## XP_020920663.1 ATP synthase subunit gamma, mitochondrial isoform X3, Sus scrofa

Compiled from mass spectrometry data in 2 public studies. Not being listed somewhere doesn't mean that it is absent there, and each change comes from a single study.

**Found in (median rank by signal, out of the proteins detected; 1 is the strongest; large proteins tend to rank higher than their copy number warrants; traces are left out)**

heart; #88 of 1300 (2 studies, 66 to 110)
skeletal muscle; #150 of 1800 (2 studies, 110 to 190)
biceps femoris muscle; #150 of 910 (1 study)
triceps brachii muscle; #170 of 950 (1 study)

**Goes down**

DMD exon 52 deletion vs wild type, younger than 1 week, in skeletal muscle of domestic pigs: 2.5x (n=4)